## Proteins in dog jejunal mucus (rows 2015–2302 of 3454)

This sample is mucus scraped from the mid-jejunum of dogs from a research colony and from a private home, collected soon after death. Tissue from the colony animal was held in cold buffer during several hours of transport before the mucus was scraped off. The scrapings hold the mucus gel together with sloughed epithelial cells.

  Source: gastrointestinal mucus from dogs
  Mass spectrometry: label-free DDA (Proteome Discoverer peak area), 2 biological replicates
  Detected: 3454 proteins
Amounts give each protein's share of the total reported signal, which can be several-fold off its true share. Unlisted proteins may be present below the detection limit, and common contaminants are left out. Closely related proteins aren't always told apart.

| symbol | protein name | share (ppm) | detected in |
| --- | --- | --- | --- |
| CERT1 | Ceramide transporter 1 | 18 | 2/2 |
| VAMP5 | Vesicle associated membrane protein 5 | 18 | 1/2 |
| LOC489707 | Sulfotransferase | 18 | 1/2 |
| ECPAS | Ecm29 proteasome adaptor and scaffold | 17 | 2/2 |
| PRPSAP2 | Phosphoribosyl pyrophosphate synthetase associated protein 2 | 17 | 2/2 |
| DHRS1 | Dehydrogenase/reductase 1 | 17 | 2/2 |
| DCAF8 | DDB1 and CUL4 associated factor 8 | 17 | 2/2 |
| RAF1 | Raf-1 proto-oncogene, serine/threonine kinase | 17 | 1/2 |
| ARAF | A-Raf proto-oncogene, serine/threonine kinase | 17 | 1/2 |
| ECI2 | Enoyl-CoA delta isomerase 2 | 17 | 2/2 |
| A0A5F4D709 | Galectin | 17 | 2/2 |
| ELMO1 | Engulfment and cell motility 1 | 17 | 2/2 |
| NUMB | Protein numb homolog | 17 | 2/2 |
| EIF3H | Eukaryotic translation initiation factor 3 subunit H | 17 | 2/2 |
| ABHD16A | Abhydrolase domain containing 16A | 17 | 2/2 |
| SUPT16H | SPT16 homolog, facilitates chromatin remodeling subunit | 17 | 2/2 |
| HMOX2 | Heme oxygenase 2 | 17 | 2/2 |
| PLG | Plasminogen | 17 | 1/2 |
| DDX46 | DEAD-box helicase 46 | 17 | 2/2 |
| SLC44A4 | Solute carrier family 44 member 4 | 17 | 1/2 |
| KIF21A | Kinesin family member 21A | 17 | 2/2 |
| SEC24D | SEC24 homolog D, COPII coat complex component | 17 | 2/2 |
| PLCD1 | Phosphoinositide phospholipase C | 17 | 2/2 |
| NUP133 | Nucleoporin 133 | 17 | 2/2 |
| TNRC6B | Trinucleotide repeat containing adaptor 6B | 17 | 2/2 |
| COG7 | Component of oligomeric golgi complex 7 | 17 | 2/2 |
| MICALL2 | MICAL like 2 | 17 | 2/2 |
| UBE2M | Ubiquitin conjugating enzyme E2 M | 17 | 1/2 |
| NUP93 | Nuclear pore complex protein Nup93 | 17 | 2/2 |
| EPB41L2 | Erythrocyte membrane protein band 4.1 like 2 | 17 | 2/2 |
| CDK9 | Cyclin dependent kinase 9 | 17 | 2/2 |
| GNAS | Guanine nucleotide-binding protein G(s) subunit alpha | 17 | 2/2 |
| PPP1R12A | Protein phosphatase 1 regulatory subunit | 17 | 2/2 |
| PITHD1 | PITH domain containing 1 | 17 | 2/2 |
| ARHGEF6 | Rac/Cdc42 guanine nucleotide exchange factor 6 | 17 | 2/2 |
| NFS1 | Aminotran_5 domain-containing protein | 17 | 2/2 |
| RNASET2 | Uncharacterized protein | 17 | 1/2 |
| IFI35 | Interferon induced protein 35 | 17 | 2/2 |
| LIPA | Lipase | 17 | 2/2 |
| DNAH9 | Dynein axonemal heavy chain 9 | 17 | 2/2 |
| TAOK3 | TAO kinase 3 | 17 | 2/2 |
| CDC42BPB | CDC42 binding protein kinase beta | 17 | 2/2 |
| GPR89A | Uncharacterized protein | 17 | 2/2 |
| SF3A3 | Matrin-type domain-containing protein | 17 | 2/2 |
| CIB1 | Calcium and integrin binding 1 | 17 | 2/2 |
| CLIC4 | Chloride intracellular channel protein | 17 | 2/2 |
| MCCC1 | Methylcrotonoyl-CoA carboxylase 1 | 17 | 2/2 |
| TSNAX | Uncharacterized protein | 17 | 2/2 |
| GPRC5A | G protein-coupled receptor class C group 5 member A | 17 | 2/2 |
| MRPL38 | Mitochondrial ribosomal protein L38 | 17 | 2/2 |
| ABHD12 | Abhydrolase domain containing 12 | 17 | 2/2 |
| POLR2A | DNA-directed RNA polymerase subunit | 17 | 2/2 |
| PSMB5 | Proteasome subunit beta | 17 | 2/2 |
| IPO9 | Importin 9 | 17 | 2/2 |
| USP11 | Ubiquitin carboxyl-terminal hydrolase 11 | 17 | 2/2 |
| STK38L | Non-specific serine/threonine protein kinase | 17 | 2/2 |
| PUDP | Pseudouridine 5'-phosphatase | 17 | 2/2 |
| MRPS9 | Mitochondrial ribosomal protein S9 | 16 | 2/2 |
| PTCD3 | Pentatricopeptide repeat domain 3 | 16 | 2/2 |
| FCGRT | Fc fragment of IgG receptor and transporter | 16 | 2/2 |
| ITGAE | Integrin subunit alpha E | 16 | 1/2 |
| CALML4 | Calmodulin like 4 | 16 | 2/2 |
| MAP2K4 | Mitogen-activated protein kinase kinase 4 | 16 | 1/2 |
| LOC610614 | Uncharacterized protein | 16 | 1/2 |
| GLYCTK | Glycerate kinase | 16 | 2/2 |
| PNPLA6 | Patatin like phospholipase domain containing 6 | 16 | 2/2 |
| PON2 | Serum paraoxonase/arylesterase 2 | 16 | 2/2 |
| TTLL12 | Tubulin tyrosine ligase like 12 | 16 | 2/2 |
| F1PFB6 | Rap-GAP domain-containing protein | 16 | 2/2 |
| STMN1 | Stathmin | 16 | 2/2 |
| GPCPD1 | Glycerophosphocholine phosphodiesterase 1 | 16 | 2/2 |
| TNPO3 | Transportin 3 | 16 | 2/2 |
| FECH | Ferrochelatase | 16 | 2/2 |
| ITGB2 | Integrin beta | 16 | 2/2 |
| HGS | Hepatocyte growth factor-regulated tyrosine kinase substrate | 16 | 1/2 |
| PLRG1 | Pleiotropic regulator 1 | 16 | 2/2 |
| GPX1 | Glutathione peroxidase | 16 | 2/2 |
| PLEKHA6 | Pleckstrin homology domain containing A6 | 16 | 2/2 |
| POLR2C | RNA polymerase II subunit C | 16 | 2/2 |
| SLC26A6 | Solute carrier family 26 member 6 | 16 | 2/2 |
| NUP107 | Nuclear pore complex protein | 16 | 2/2 |
| MRPL54 | Mitochondrial ribosomal protein L54 | 16 | 2/2 |
| FABP3 | Fatty acid binding protein 3 | 16 | 2/2 |
| SYNJ2BP | PDZ domain-containing protein | 16 | 1/2 |
| ARHGEF7 | Rho guanine nucleotide exchange factor 7 | 16 | 2/2 |
| PLXNB2 | Plexin B2 | 16 | 2/2 |
| NAA15 | N(alpha)-acetyltransferase 15, NatA auxiliary subunit | 16 | 2/2 |
| CNN1 | Calponin | 16 | 2/2 |
| FN3KRP | Fructosamine 3 kinase related protein | 16 | 2/2 |
| FAM135B | Family with sequence similarity 135 member B | 16 | 1/2 |
| J9P1K6 | RRM domain-containing protein | 16 | 1/2 |
| CUL3 | Cullin 3 | 16 | 2/2 |
| COG2 | Component of oligomeric golgi complex 2 | 16 | 2/2 |
| SPHK2 | Sphingosine kinase 2 | 16 | 2/2 |
| MRPL28 | Mitochondrial ribosomal protein L28 | 16 | 2/2 |
| RAD21 | RAD21 cohesin complex component | 16 | 2/2 |
| ABHD11 | Abhydrolase domain containing 11 | 16 | 2/2 |
| TIGAR | TP53 induced glycolysis regulatory phosphatase | 16 | 2/2 |
| UBA5 | Ubiquitin like modifier activating enzyme 5 | 16 | 2/2 |
| ERBIN | Erbb2 interacting protein | 16 | 2/2 |
| IMPA2 | Inositol-1-monophosphatase | 15 | 2/2 |
| SAFB2 | Scaffold attachment factor B2 | 15 | 2/2 |
| SNRNP40 | Small nuclear ribonucleoprotein U5 subunit 40 | 15 | 2/2 |
| DEGS1 | Delta 4-desaturase, sphingolipid 1 | 15 | 2/2 |
| GBF1 | Golgi brefeldin A resistant guanine nucleotide exchange factor 1 | 15 | 2/2 |
| AFDN | Afadin, adherens junction formation factor | 15 | 2/2 |
| WBP11 | WW domain binding protein 11 | 15 | 2/2 |
| TLN2 | Talin 2 | 15 | 2/2 |
| ECE1 | Endothelin converting enzyme 1 | 15 | 2/2 |
| ESYT1 | Extended synaptotagmin 1 | 15 | 2/2 |
| A0A5F4C4E1 | Amidohydro-rel domain-containing protein | 15 | 2/2 |
| GOLM1 | Golgi membrane protein 1 | 15 | 2/2 |
| WDR5 | WD repeat domain 5 | 15 | 2/2 |
| HGD | Homogentisate 1,2-dioxygenase | 15 | 2/2 |
| STAT6 | Signal transducer and activator of transcription | 15 | 2/2 |
| OXA1L | OXA1L mitochondrial inner membrane protein | 15 | 2/2 |
| CNOT1 | CCR4-NOT transcription complex subunit 1 | 15 | 2/2 |
| IBA57 | Iron-sulfur cluster assembly factor IBA57 | 15 | 2/2 |
| CARS1 | Cysteinyl-tRNA synthetase | 15 | 2/2 |
| DNAJC11 | DnaJ heat shock protein family (Hsp40) member C11 | 15 | 2/2 |
| ADAR | Adenosine deaminase RNA specific | 15 | 2/2 |
| DHDH | Trans-1,2-dihydrobenzene-1,2-diol dehydrogenase | 15 | 2/2 |
| FARSA | Phenylalanyl-tRNA synthetase subunit alpha | 15 | 2/2 |
| DENND10 | Family with sequence similarity 45 member A | 15 | 2/2 |
| DAP3 | Death associated protein 3 | 15 | 1/2 |
| TTC39B | Tetratricopeptide repeat domain 39B | 15 | 2/2 |
| SH3KBP1 | SH3 domain containing kinase binding protein 1 | 15 | 2/2 |
| UCP3 | Mitochondrial uncoupling protein 3 | 15 | 2/2 |
| RMDN1 | Regulator of microtubule dynamics 1 | 15 | 1/2 |
| KPNA6 | Importin subunit alpha | 15 | 2/2 |
| NT5C | 5', 3'-nucleotidase, cytosolic | 15 | 1/2 |
| TSG101 | Tumor susceptibility 101 | 15 | 2/2 |
| UBE3A | Ubiquitin-protein ligase E3A | 15 | 2/2 |
| LCK | Tyrosine-protein kinase | 15 | 2/2 |
| CFB | Uncharacterized protein | 15 | 2/2 |
| HELZ2 | Helicase with zinc finger 2 | 15 | 2/2 |
| GGCT | Uncharacterized protein | 15 | 2/2 |
| MCTS1 | Malignant T-cell-amplified sequence | 15 | 2/2 |
| EEA1 | Early endosome antigen 1 | 15 | 2/2 |
| VARS2 | Valyl-tRNA synthetase 2, mitochondrial | 15 | 2/2 |
| TMEM43 | Transmembrane protein 43 | 15 | 2/2 |
| ROCK2 | Rho-associated protein kinase | 15 | 2/2 |
| TJP1 | Tight junction protein ZO-1 | 15 | 2/2 |
| LOC489591 | Protein kinase domain-containing protein | 15 | 2/2 |
| SRPRA | Signal recognition particle receptor subunit alpha | 15 | 2/2 |
| COL6A3 | Collagen type VI alpha 3 chain | 15 | 2/2 |
| UCHL5 | Ubiquitin carboxyl-terminal hydrolase | 15 | 2/2 |
| CASP8 | Caspase 8 | 15 | 2/2 |
| ATAD3A | ATPase family AAA domain containing 3A | 14 | 2/2 |
| SMARCE1 | SWI/SNF related, matrix associated, actin dependent regulator of chromatin, subfamily e, member 1 | 14 | 2/2 |
| DCXR | Dicarbonyl and L-xylulose reductase | 14 | 2/2 |
| LOC479649 | Peptidase S1 domain-containing protein | 14 | 1/2 |
| MAIP1 | Matrix AAA peptidase interacting protein 1 | 14 | 1/2 |
| MRRF | Mitochondrial ribosome recycling factor | 14 | 1/2 |
| ESRP1 | Epithelial splicing regulatory protein 1 | 14 | 2/2 |
| LARS2 | Leucyl-tRNA synthetase 2, mitochondrial | 14 | 2/2 |
| CTBP1 | C-terminal binding protein 1 | 14 | 2/2 |
| EPB41L4B | Erythrocyte membrane protein band 4.1 like 4B | 14 | 1/2 |
| TMEM106B | Transmembrane protein 106B | 14 | 1/2 |
| PTPN11 | Protein tyrosine phosphatase non-receptor type 11 | 14 | 2/2 |
| CLPX | Caseinolytic mitochondrial matrix peptidase chaperone subunit | 14 | 2/2 |
| FDPS | Farnesyl diphosphate synthase | 14 | 2/2 |
| SPTLC1 | Serine palmitoyltransferase long chain base subunit 1 | 14 | 1/2 |
| MTREX | Mtr4 exosome RNA helicase | 14 | 2/2 |
| USP39 | Ubiquitin specific peptidase 39 | 14 | 2/2 |
| NCBP1 | Nuclear cap binding protein subunit 1 | 14 | 2/2 |
| C15H1orf50 | Chromosome 15 C1orf50 homolog | 14 | 1/2 |
| MRPL15 | Mitochondrial ribosomal protein L15 | 14 | 2/2 |
| SAE1 | SUMO1 activating enzyme subunit 1 | 14 | 2/2 |
| CXADR | CXADR Ig-like cell adhesion molecule | 14 | 2/2 |
| RELA | RELA proto-oncogene, NF-kB subunit | 14 | 2/2 |
| COPS6 | COP9 signalosome complex subunit 6 | 14 | 2/2 |
| LOC479922 | Alpha-amylase | 14 | 1/2 |
| MRPL39 | Mitochondrial ribosomal protein L39 | 14 | 2/2 |
| GALNT1 | Polypeptide N-acetylgalactosaminyltransferase | 14 | 2/2 |
| OSBPL1A | Oxysterol-binding protein | 14 | 2/2 |
| MRPL11 | Mitochondrial ribosomal protein L11 | 14 | 2/2 |
| NUP54 | Nucleoporin 54 | 14 | 2/2 |
| CCDC58 | Coiled-coil domain containing 58 | 14 | 2/2 |
| HEXB | Hexosaminidase subunit beta | 14 | 2/2 |
| GIGYF2 | GRB10 interacting GYF protein 2 | 14 | 2/2 |
| DPYSL3 | Dihydropyrimidinase like 3 | 14 | 2/2 |
| BPHL | Biphenyl hydrolase like | 14 | 2/2 |
| GALNT12 | Polypeptide N-acetylgalactosaminyltransferase | 14 | 2/2 |
| NUP155 | Nucleoporin 155 | 14 | 2/2 |
| SNX7 | Sorting nexin 7 | 14 | 2/2 |
| ARMC8 | Armadillo repeat containing 8 | 14 | 2/2 |
| MCCC2 | Methylcrotonoyl-CoA carboxylase 2 | 13 | 2/2 |
| HUWE1 | HECT, UBA and WWE domain containing E3 ubiquitin protein ligase 1 | 13 | 2/2 |
| GRAMD4 | GRAM domain containing 4 | 13 | 2/2 |
| PLEKHA1 | Pleckstrin homology domain containing A1 | 13 | 2/2 |
| LGALS8 | Galectin | 13 | 2/2 |
| TMPRSS15 | Transmembrane serine protease 15 | 13 | 1/2 |
| GOSR1 | Golgi SNAP receptor complex member 1 | 13 | 2/2 |
| ERBB2 | Receptor protein-tyrosine kinase | 13 | 2/2 |
| ALDH3B1 | Aldehyde dehydrogenase | 13 | 2/2 |
| USP4 | Ubiquitin carboxyl-terminal hydrolase | 13 | 2/2 |
| STXBP3 | Syntaxin binding protein 3 | 13 | 2/2 |
| PECR | Peroxisomal trans-2-enoyl-CoA reductase | 13 | 1/2 |
| F2 | Prothrombin | 13 | 1/2 |
| CYP20A1 | Cytochrome P450 family 20 subfamily A member 1 | 13 | 2/2 |
| PAPSS1 | 3'-phosphoadenosine 5'-phosphosulfate synthase 1 | 13 | 2/2 |
| LBR | Lamin B receptor | 13 | 2/2 |
| BAG6 | BCL2 associated athanogene 6 | 13 | 2/2 |
| TDP2 | Tyrosyl-DNA phosphodiesterase 2 | 13 | 1/2 |
| THOC2 | THO complex 2 | 13 | 2/2 |
| NUP85 | Nuclear pore complex protein Nup85 | 13 | 2/2 |
| BPNT2 | Inositol monophosphatase domain containing 1 | 13 | 2/2 |
| FAM160B1 | Family with sequence similarity 160 member B1 | 13 | 2/2 |
| FGD4 | FYVE, RhoGEF and PH domain containing 4 | 13 | 2/2 |
| EXOC4 | Exocyst complex component 4 | 13 | 2/2 |
| PEX1 | Peroxisomal biogenesis factor 1 | 13 | 2/2 |
| NUP43 | Nucleoporin 43 | 13 | 2/2 |
| MRPS34 | Mitochondrial ribosomal protein S34 | 13 | 2/2 |
| MAST4 | Microtubule associated serine/threonine kinase family member 4 | 13 | 2/2 |
| MAST3 | Microtubule associated serine/threonine kinase 3 | 13 | 2/2 |
| STK25 | Protein kinase domain-containing protein | 13 | 2/2 |
| TWF2 | Twinfilin actin binding protein 2 | 13 | 1/2 |
| TRNT1 | tRNA nucleotidyl transferase 1 | 13 | 1/2 |
| CHDH | Choline dehydrogenase | 13 | 2/2 |
| GSK3B | Glycogen synthase kinase 3 beta | 13 | 2/2 |
| GLYR1 | Glyoxylate reductase 1 homolog | 13 | 2/2 |
| ACBD5 | Acyl-CoA-binding domain-containing protein 5 | 13 | 2/2 |
| DOCK5 | Dedicator of cytokinesis 5 | 13 | 2/2 |
| HSPA4L | Heat shock protein family A (Hsp70) member 4 like | 13 | 2/2 |
| BABAM1 | BRISC and BRCA1 A complex member 1 | 13 | 1/2 |
| LOC490346 | Dimethylaniline monooxygenase | 13 | 1/2 |
| CCDC6 | Coiled-coil domain containing 6 | 13 | 2/2 |
| MBNL3 | Muscleblind like splicing regulator 3 | 13 | 2/2 |
| BUD31 | Uncharacterized protein | 13 | 2/2 |
| CHID1 | Chitinase domain containing 1 | 13 | 2/2 |
| HDDC3 | HD domain containing 3 | 13 | 1/2 |
| KPNA1 | Importin subunit alpha | 13 | 2/2 |
| CCAR1 | Cell division cycle and apoptosis regulator 1 | 13 | 2/2 |
| CDK5RAP3 | CDK5 regulatory subunit associated protein 3 | 13 | 2/2 |
| GCG | Glucagon | 13 | 1/2 |
| DDRGK1 | DDRGK domain containing 1 | 13 | 1/2 |
| ARHGEF2 | Rho guanine nucleotide exchange factor 2 | 13 | 2/2 |
| PPAT | Amidophosphoribosyltransferase | 13 | 2/2 |
| ERBB3 | Erb-b2 receptor tyrosine kinase 3 | 12 | 2/2 |
| TMCC3 | Transmembrane and coiled-coil domain family 3 | 12 | 2/2 |
| ACTL6A | Actin like 6A | 12 | 2/2 |
| VPS13C | Vacuolar protein sorting 13 homolog C | 12 | 2/2 |
| IARS2 | Isoleucyl-tRNA synthetase 2, mitochondrial | 12 | 2/2 |
| SF3B2 | Splicing factor 3b subunit 2 | 12 | 2/2 |
| BRCC3 | BRCA1/BRCA2-containing complex subunit 3 | 12 | 2/2 |
| DKC1 | Dyskerin pseudouridine synthase 1 | 12 | 2/2 |
| TBRG4 | Transforming growth factor beta regulator 4 | 12 | 2/2 |
| GORASP2 | Golgi reassembly stacking protein 2 | 12 | 1/2 |
| KIF2A | Kinesin-like protein | 12 | 2/2 |
| ITGA2 | Integrin subunit alpha 2 | 12 | 2/2 |
| PMPCA | Peptidase, mitochondrial processing alpha subunit | 12 | 1/2 |
| TMEM205 | Transmembrane protein 205 | 12 | 2/2 |
| ATP8B4 | Phospholipid-transporting ATPase | 12 | 2/2 |
| PXN | Paxillin | 12 | 2/2 |
| A0A5F4CBH3 | RRM domain-containing protein | 12 | 2/2 |
| GCDH | Glutaryl-CoA dehydrogenase | 12 | 1/2 |
| ALG5 | ALG5 dolichyl-phosphate beta-glucosyltransferase | 12 | 1/2 |
| USP47 | Ubiquitin specific peptidase 47 | 12 | 2/2 |
| POLB | DNA polymerase | 12 | 2/2 |
| TBC1D15 | TBC1 domain family member 15 | 12 | 2/2 |
| PTRH2 | Peptidyl-tRNA hydrolase 2 | 12 | 2/2 |
| CBX5 | Chromobox 5 | 12 | 2/2 |
| GAL3ST2 | Galactose-3-O-sulfotransferase 2 | 12 | 1/2 |
| COL6A1 | Collagen type VI alpha 1 chain | 12 | 1/2 |
| LDAH | Lipid droplet associated hydrolase | 12 | 2/2 |
| LOC609365 | Uncharacterized protein | 12 | 2/2 |
| GPD1 | Glycerol-3-phosphate dehydrogenase | 12 | 1/2 |
| THOC5 | THO complex 5 | 12 | 2/2 |
| SNRPB | Small nuclear ribonucleoprotein-associated protein | 12 | 2/2 |
| GOLIM4 | Golgi integral membrane protein 4 | 12 | 1/2 |
| TMEM115 | Transmembrane protein 115 | 12 | 2/2 |
| ARHGEF16 | Rho guanine nucleotide exchange factor 16 | 12 | 2/2 |
| ACAT2 | Acetyl-CoA acetyltransferase 2 | 12 | 2/2 |
| LDHD | Lactate dehydrogenase D | 12 | 1/2 |
| DNAJB1 | DnaJ heat shock protein family (Hsp40) member B1 | 12 | 2/2 |
| ASPH | Aspartate beta-hydroxylase | 12 | 2/2 |
| VPS33B | VPS33B late endosome and lysosome associated | 12 | 2/2 |
| RBM8A | RNA-binding protein 8A | 12 | 2/2 |
| MAP1S | Microtubule associated protein 1S | 12 | 2/2 |
| IMPDH2 | Inosine-5'-monophosphate dehydrogenase | 12 | 2/2 |
| GUCY2C | Guanylate cyclase | 12 | 2/2 |
| SERHL2 | Serine hydrolase like 2 | 12 | 2/2 |
| PLGRKT | Plasminogen receptor with a C-terminal lysine | 12 | 2/2 |
| MVK | Mevalonate kinase | 12 | 2/2 |
| CD302 | Uncharacterized protein | 12 | 2/2 |
| PATJ | InaD-like protein | 12 | 2/2 |
| PDHX | Dihydrolipoamide acetyltransferase component of pyruvate dehydrogenase complex | 12 | 2/2 |